== Influenza A virus infection versus mock infection: whole-cell proteome of human cultured cells ==

Human cultured cells were infected with influenza A virus or mock-infected, and whole-cell lysates were compared by label-free mass spectrometry. Infected cells sense viral RNA and produce type I interferon, which induces hundreds of interferon-stimulated genes with antiviral functions. Only human proteins were searched, so viral proteins are not included.

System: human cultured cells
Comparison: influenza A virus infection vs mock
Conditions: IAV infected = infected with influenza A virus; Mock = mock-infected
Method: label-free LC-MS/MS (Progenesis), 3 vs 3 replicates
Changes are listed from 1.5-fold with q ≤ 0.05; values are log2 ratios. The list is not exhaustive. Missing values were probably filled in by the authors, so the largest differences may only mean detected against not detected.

Of 2632 proteins tested, 19 were higher and 2 lower in “IAV infected” than in “Mock”.

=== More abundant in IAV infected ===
Gene	Accession	Protein name	Log2 fold change
ISG15	P05161	Ubiquitin-like protein ISG15	+3.8
IFIT1	P09914	Antiviral innate immune response effector IFIT1	+3.3
STAT1	P42224	Signal transducer and activator of transcription 1-alpha/beta	+1.1
FADD	Q13158	FAS-associated death domain protein	+0.8
EIF2AK2	P19525	Interferon-induced, double-stranded RNA-activated protein kinase	+0.8
XPO5	Q9HAV4	Exportin-5	+0.7
PABPC4	Q13310	Polyadenylate-binding protein 4	+0.7
SLK	Q9H2G2	STE20-like serine/threonine-protein kinase	+0.7
ZC3HAV1	Q7Z2W4	Zinc finger CCCH-type antiviral protein 1	+0.7
SEC24C	P53992	Protein transport protein Sec24C	+0.6
UBE2K	P61086	Ubiquitin-conjugating enzyme E2 K	+0.6
RPL24	P83731	Large ribosomal subunit protein eL24	+0.6
TRIM25	Q14258	E3 ubiquitin/ISG15 ligase TRIM25	+0.6
NAA50	Q9GZZ1	N-alpha-acetyltransferase 50	+0.6
EIF3G	O75821	Eukaryotic translation initiation factor 3 subunit G	+0.6
BTF3	P20290	Transcription factor BTF3	+0.6
PDXDC1	Q6P996	Pyridoxal-dependent decarboxylase domain-containing protein 1	+0.6
RPS9	P46781	Small ribosomal subunit protein uS4	+0.6
RPS2	P15880	Small ribosomal subunit protein uS5	+0.6

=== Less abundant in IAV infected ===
Gene name	Accession	Protein name	Log2 fold change
TNFRSF10D	Q9UBN6	Tumor necrosis factor receptor superfamily member 10D	-1.0
STBD1	O95210	Starch-binding domain-containing protein 1	-1.0

The strongest increases, led by ISG15 and IFIT1 and followed by STAT1, are in classic interferon-stimulated proteins, which also include the dsRNA-activated kinase PKR (EIF2AK2), the zinc-finger antiviral protein ZC3HAV1 and TRIM25, which conjugates ISG15 and activates RIG-I signalling. Beyond these, most changes in the whole-cell proteome are modest, under twofold, and include several ribosomal proteins and translation factors.